Lipids and other hydrophobic metabolites in raw black turtle beans (Phaseolus vulgaris)

Dry black turtle beans from grocery stores were freeze-dried and ground without cooking. Hydrophobic compounds were measured by reversed-phase liquid chromatography–mass spectrometry in positive ion mode.

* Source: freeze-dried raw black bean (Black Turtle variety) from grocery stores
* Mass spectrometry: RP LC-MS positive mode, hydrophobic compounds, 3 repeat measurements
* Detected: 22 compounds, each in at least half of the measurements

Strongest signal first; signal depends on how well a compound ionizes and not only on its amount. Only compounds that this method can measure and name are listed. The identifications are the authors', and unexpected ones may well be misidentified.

gamma-Tocopherol or beta-Tocopherol; PA 16:0_18:2 (tentative); PA 18:2_18:2 (tentative); PA 16:0_18:3 (tentative); PA 18:2_18:3 (tentative); beta-Sitosterol; PA 18:1_18:2 (tentative); PG 16:0_18:2; Palmitoyl ethanolamide; Dehydrophytosphingosine (tentative).
PA 16:0_18:1; Linolenoyl ethanolamide; Stigmasterol; Stigmastadienone; PG 16:0_18:1; PA 18:3_18:3 (tentative); delta-Tocopherol; DGDG 18:2/18:3 (tentative); Campesterol; 13-HODE or 9-HODE.
LPA 16:0; Heme.

Gamma- or beta-tocopherol (the two are not distinguished here; gamma-tocopherol is the form of vitamin E that dominates in many legume seeds) ranks first. Phosphatidic acids and phytosterols such as beta-sitosterol, stigmasterol and campesterol are detected. Phosphatidic acid can also form from other phospholipids by phospholipase D activity during handling.